# Fatty acids and anionic metabolites in fasting human plasma at baseline, enhanced physical activity arm (negative-ion LC-MS)

The plasma comes from cognitively unimpaired late middle-aged adults at familial and genetic risk of Alzheimer's disease, before they started a 26-week supervised aerobic exercise programme. Fasting blood was collected into EDTA tubes. Acidic and anionic small molecules in a methanol extract were measured by reverse-phase LC-MS/MS in negative-ion mode.

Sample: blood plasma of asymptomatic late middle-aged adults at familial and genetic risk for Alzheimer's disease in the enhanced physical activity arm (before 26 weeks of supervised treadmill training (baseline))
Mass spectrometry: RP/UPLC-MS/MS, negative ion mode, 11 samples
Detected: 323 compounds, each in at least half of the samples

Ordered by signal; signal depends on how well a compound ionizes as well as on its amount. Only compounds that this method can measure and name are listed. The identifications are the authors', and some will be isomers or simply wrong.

rank	metabolite	detected_in
1	Oleic acid or Vaccenic acid	11/11
2	Palmitic acid	11/11
3	Linoleic acid	11/11
4	Stearic acid	11/11
5	Palmitoleic acid	11/11
6	Citric acid	11/11
7	Myristic acid	11/11
8	p-Cresol sulfate	11/11
9	Uric acid	11/11
10	FA 18:3	11/11
11	Arachidonic acid	11/11
12	FA 17:0	11/11
13	1,5-Anhydroglucitol	11/11
14	4-Methyl-2-oxopentanoic acid	11/11
15	FA 12:0	11/11
16	FA 14:1	11/11
17	DHA	11/11
18	Pentadecanoic acid	11/11
19	Phenol sulfate	11/11
20	Aconitic acid	11/11
21	FA 20:1	11/11
22	Sulfate (tentative)	11/11
23	FA 17:1	11/11
24	FA 20:3	11/11
25	3-Methyl-2-oxopentanoic acid	11/11
26	FA 22:5	11/11
27	CMPF	11/11
28	Hydroxy-CMPF (tentative)	10/11
29	FA 20:2	11/11
30	Indoxyl sulfate	11/11
31	Hippuric acid	11/11
32	Phenylacetylglutamine	11/11
33	Malic acid	11/11
34	FA 22:4	8/11
35	Pyroglutamic acid	11/11
36	Uridine	11/11
37	DHEA sulfate	11/11
38	LPC 16:0 (tentative)	11/11
39	2-Hydroxypalmitic acid	11/11
40	FA 15:0	11/11
41	Androstenediol disulfate	11/11
42	FA 19:1	11/11
43	Oxalic acid	11/11
44	CMPF (tentative)	11/11
45	Nervonic acid (tentative)	11/11
46	N1-Methyl-2-pyridone-5-carboxamide	11/11
47	Catechol sulfate	11/11
48	Pseudouridine	11/11
49	3-Methyl-2-oxobutanoic acid	11/11
50	Androsterone sulfate	11/11
51	EPA	11/11
52	LPE 16:0	11/11
53	3-Hydroxyoleic acid (tentative)	11/11
54	FA 20:0	11/11
55	4-Methylcatechol sulfate	11/11
56	FA 10:0	11/11
57	FA 16:2	11/11
58	3-(4-Hydroxyphenyl)lactic acid	11/11
59	MG 18:1	10/11
60	Indolelactic acid	11/11
61	4-Vinylphenol sulfate	11/11
62	Glycerol	11/11
63	LPI 20:4 (tentative)	11/11
64	2-Hydroxystearic acid	11/11
65	Thymol sulfate	11/11
66	LPI 18:0	11/11
67	Glycocholenic acid sulfate (tentative)	11/11
68	3-Methylhistidine	11/11
69	Glycolithocholic acid sulfate (tentative)	11/11
70	FA 12:1	11/11
71	FA 11:1	11/11
72	Epiandrosterone sulfate	11/11
73	Behenic acid (tentative)	11/11
74	Pantothenic acid	11/11
75	Chenodeoxycholic acid	10/11
76	Octadecenedioic acid (tentative)	11/11
77	Glycochenodeoxycholic acid	11/11
78	Pregnenediol sulfate (tentative)	11/11
79	Deoxycholic acid	10/11
80	Theophylline	11/11
81	4-Pyridoxic acid	11/11
82	Phytanic acid	11/11
83	Nonadecanoic acid	11/11
84	Glycodeoxycholic acid	11/11
85	5,6-Dihydrouridine	11/11
86	FA 12:2 (tentative)	11/11
87	Indolepropionic acid	11/11
88	LPE P-16:0 (tentative)	11/11
89	N-Acetylaspartic acid	11/11
90	FA 22:1	11/11
91	4-Allylphenol sulfate	11/11
92	5alpha-Androstane-3beta,17beta-diol disulfate	11/11
93	2,3-Dihydroxy-5-methylthio-4-pentenoic acid (tentative)	11/11
94	LPI 18:2 (tentative)	11/11
95	FA 8:0	11/11
96	3-Methylxanthine	11/11
97	Indoleacetic acid	11/11
98	4-Hydroxychlorothalonil	11/11
99	Hypoxanthine	11/11
100	MG 18:2	10/11
101	1-Methylxanthine	11/11
102	Stearidonic acid	11/11
103	3-Hydroxytetradecanoic acid	11/11
104	7alpha-Hydroxy-3-oxo-4-cholestenoic acid	11/11
105	Guaiacol sulfate	11/11
106	16alpha-Hydroxy-DHEA 3-sulfate	11/11
107	4-Ethylphenyl sulfate	10/11
108	LPE 18:0 (tentative)	11/11
109	LPI 18:1 (tentative)	11/11
110	N-Formylmethionine	11/11
111	2-Aminophenol sulfate	11/11
112	7-Methyluric acid	11/11
113	FA 19:0	11/11
114	Taurolithocholic acid 3-sulfate	11/11
115	Taurocholenate sulfate (tentative)	11/11
116	Glycodeoxycholic acid sulfate	10/11
117	1,7-Dimethyluric acid	11/11
118	3-Hydroxyhippuric acid	11/11
119	Biliverdin	11/11
120	N-delta-Acetylornithine	11/11
121	6-Hydroxyindole sulfate	11/11
122	Androstenediol monosulfate	11/11
123	Cortisol	11/11
124	3beta,7alpha-Dihydroxy-5-cholestenoic acid	10/11
125	3-Hydroxypyridine sulfate	11/11
126	Tartronic acid	11/11
127	O-Sulfotyrosine	11/11
128	2-Hydroxyphytanic acid (tentative)	11/11
129	3-Hydroxyisovaleric acid	11/11
130	3-Hydroxydodecanoic acid	11/11
131	Methyl 4-hydroxybenzoate sulfate	11/11
132	13-HODE or 9-HODE	11/11
133	Paraxanthine	8/11
134	4-Hydroxyphenylpyruvic acid	11/11
135	3-Hydroxy-2-ethylpropionic acid	11/11
136	S-Methylcysteine	11/11
137	3beta-Hydroxy-5-cholestenoic acid	11/11
138	Isoursodeoxycholic acid	11/11
139	5-Methyluridine	11/11
140	3-Hydroxydecanoic acid	11/11
141	9-Hydroxystearic acid	10/11
142	LPI 16:0	11/11
143	FA 22:2	11/11
144	16-Hydroxypalmitic acid	11/11
145	Cinnamoylglycine	10/11
146	Octadecanedioic acid	11/11
147	2-Hydroxydecanoic acid	11/11
148	4-Hydroxyhippuric acid	11/11
149	Phenyllactic acid	11/11
150	p-Cresol glucuronide (tentative)	10/11
151	FA 6:0	11/11
152	5alpha-Pregnane-3beta,20alpha-diol disulfate	11/11
153	Glycocholic acid	11/11
154	21-Hydroxypregnenolone disulfate	11/11
155	Octadecadienedioic acid (tentative)	11/11
156	3-Phenylpropanoic acid	10/11
157	Maltotriose	8/11
158	Kynurenic acid	11/11
159	Isovaleric acid	11/11
160	3-Hydroxyhexanoic acid	11/11
161	Salicyluric acid	11/11
162	beta-Citrylglutamic acid	11/11
163	2-Hydroxynervonic acid (tentative)	11/11
164	Hexadecanedioic acid	11/11
165	Taurodeoxycholic acid	11/11
166	Lithocholic acid sulfate	11/11
167	3-Hydroxyoctanoic acid	11/11
168	Benzoic acid	11/11
169	Eicosanedioic acid	11/11
170	2-Hydroxyisocaproic acid	11/11
171	Glycochenodeoxycholic acid glucuronide	11/11
172	2-Hydroxy-3-methylvaleric acid	11/11
173	Ursodeoxycholic acid	11/11
174	N-Acetylmethionine	11/11
175	3-Methylcatechol sulfate	11/11
176	Pregnenolone sulfate	11/11
177	Glycoursodeoxycholic acid	11/11
178	Dodecanedioic acid	11/11
179	Tetradecanedioic acid	11/11
180	Palmitoyl ethanolamide	11/11
181	Androsterone glucuronide	11/11
182	3-(3-Hydroxyphenyl)propionic acid	8/11
183	Glycochenodeoxycholic acid sulfate	10/11
184	Ibuprofen	9/11
185	1-Methylhistidine	11/11
186	Oleoyl ethanolamide	11/11
187	N-Acetyl-2-aminooctanoic acid (tentative)	11/11
188	N-Acetyltaurine	11/11
189	6-Bromotryptophan	11/11
190	N-Acetyl-beta-alanine	11/11
191	Methyl glucopyranoside	11/11
192	6-Oxopiperidine-2-carboxylic acid	11/11
193	1,3-Dimethyluric acid	10/11
194	Taurochenodeoxycholic acid	9/11
195	FA 22:3	6/11
196	C-Glycosyltryptophan	11/11
197	2-Hydroxyoctanoic acid	11/11
198	Dopamine 3-O-sulfate	11/11
199	1,2,3-Benzenetriol sulfate	9/11
200	Cortisone	11/11
201	Vanillylmandelic acid	11/11
202	N6-Acetyllysine	11/11
203	gamma-CEHC	11/11
204	4-Acetamidobutanoic acid	11/11
205	Thyroxine	11/11
206	Cholic acid	10/11
207	FA 16:1;DC (tentative)	11/11
208	3,4-Methyleneheptanoic acid	11/11
209	N-Palmitoylglycine	11/11
210	2,3-Dihydroxy-2-methylbutyric acid	11/11
211	Perfluorooctanoic acid (tentative)	10/11
212	Etiocholanolone glucuronide	11/11
213	N-Oleoyltaurine	11/11
214	FA 22:3 (tentative)	6/11
215	Phenylpyruvic acid	11/11
216	Pristanic acid	9/11
217	N-Acetylvaline	11/11
218	LPG 18:2 (tentative)	11/11
219	Dihydrothymine	11/11
220	Androstanediol monosulfate	7/11
221	3-Methoxycatechol sulfate	9/11
222	Indole-7-acetic acid	9/11
223	Hexanoylglutamine	11/11
224	4-Hydroxyphenylacetic acid	10/11
225	4-Methoxyphenol sulfate	11/11
226	5alpha-Androstane-3alpha,17beta-diol monosulfate	9/11
227	MG 16:1 (tentative)	6/11
228	2-Hydroxyphenylacetic acid	9/11
229	2-Hydroxybehenic acid	11/11
230	5alpha-Androstane-3beta,17alpha-diol disulfate	10/11
231	Pregnanediol-3-glucuronide	11/11
232	MG 20:4	6/11
233	N-Oleoylserine	10/11
234	Isovalerylglycine	9/11
235	4-Methylguaiacol sulfate	10/11
236	Saccharin	9/11
237	LPS 18:0 (tentative)	7/11
238	Docosanedioic acid	10/11
239	N4-Acetylcytidine	11/11
240	5alpha-Pregnane-3beta,20alpha-diol monosulfate	11/11
241	LPG 16:0 (tentative)	8/11
242	Sebacic acid	11/11
243	3-Hydroxysebacic acid	11/11
244	N-Stearoyltaurine	11/11
245	N-Acetylphenylalanine	11/11
246	Propionylglycine	10/11
247	Uracil	11/11
248	Glycomuricholic acid (tentative)	11/11
249	Eugenol sulfate	8/11
250	1-Carboxyethylvaline	11/11
251	Hyocholic acid	10/11
252	4-Hydroxycoumarin	8/11
253	Dihydrouracil	8/11
254	5-Hydroxyhexanoic acid	8/11
255	Hydroquinone sulfate	11/11
256	N6-Carbamoylthreonyladenosine	11/11
257	5alpha-Androstane-3alpha,17beta-diol disulfate	6/11
258	Acisoga	11/11
259	N-Acetylhistidine	11/11
260	1-Carboxyethylphenylalanine	11/11
261	N-Palmitoyltaurine	8/11
262	4-Hydroxyphenylacetylglutamine	11/11
263	5alpha-Androstane-3beta,17beta-diol monosulfate	8/11
264	Isoleucylglycine	9/11
265	2'-Deoxyuridine	11/11
266	2-Naphthol sulfate	9/11
267	Taurocholic acid	10/11
268	Tyramine O-sulfate	11/11
269	2-Acetamidophenol sulfate	6/11
270	12,13-DiHOME	8/11
271	2-Hydroxyarachidic acid (tentative)	9/11
272	5alpha-Pregnane-3beta,20beta-diol monosulfate	10/11
273	N-Acetyltryptophan	11/11
274	1,3,7-Trimethyluric acid	7/11
275	MG 20:3	7/11
276	Phenylacetylglutamic acid	9/11
277	Inosine	11/11
278	N-Acetylleucine	11/11
279	N-Acetylcitrulline	9/11
280	N-Acetyltyrosine	8/11
281	3-Ethylcatechol sulfate	8/11
282	N2,N5-Diacetylornithine	11/11
283	Isobutyrylglycine	8/11
284	Phenylacetic acid	11/11
285	3,7-Dimethyluric acid	10/11
286	Homovanillic acid	10/11
287	Hexanoylglycine	9/11
288	9,10-DiHOME	7/11
289	3-(3-Hydroxyphenyl)propionic acid sulfate	7/11
290	2'-O-Methyluridine	11/11
291	N-Acetylisoleucine	10/11
292	o-Cresol sulfate	9/11
293	LPG 18:0	7/11
294	4-Acetylcatechol sulfate	9/11
295	N6-Succinyladenosine	9/11
296	Xanthurenic acid	11/11
297	3beta-Hydroxy-5-cholenoic acid	8/11
298	Vanillactic acid	9/11
299	delta-CEHC (tentative)	9/11
300	Acetaminophen sulfate	6/11
301	4-Methylhexanoylglutamine	10/11
302	Glycohyocholic acid	8/11
303	Salicyluric acid glucuronide (tentative)	6/11
304	3-Methoxytyramine sulfate	11/11
305	FAD	11/11
306	S-Adenosylhomocysteine	10/11
307	3,4-Methyleneheptanoylcarnitine	7/11
308	3-Hydroxyhippuric acid sulfate	6/11
309	Indole-3-carboxylic acid	10/11
310	Corticosterone	8/11
311	Tauromuricholic acid	6/11
312	5alpha-Androstan-3alpha,17alpha-diol monosulfate	6/11
313	2,5-Dimethylphenol sulfate	6/11
314	4-Acetylphenol sulfate	7/11
315	3-Hydroxyindolin-2-one sulfate	7/11
316	5-Hydroxyindole sulfate	6/11
317	gamma-CEHC glucuronide (tentative)	6/11
318	1-Carboxyethylleucine	6/11
319	Testosterone sulfate	6/11
320	17alpha-Hydroxypregnenolone 3-sulfate	6/11
321	1-Carboxyethylisoleucine	6/11
322	Xanthosine	7/11
323	Umbelliferone sulfate	6/11

Free fatty acids lead the list, above all oleic, palmitic, linoleic and stearic acid, followed by citrate and uric acid. Sulfated compounds made from gut-microbial metabolites, such as p-cresol sulfate, phenol sulfate and indoxyl sulfate, are prominent, and so are steroid sulfates such as DHEA sulfate. Medication and environmental compounds such as ibuprofen and perfluorooctanoic acid also appear, as expected in free-living adults.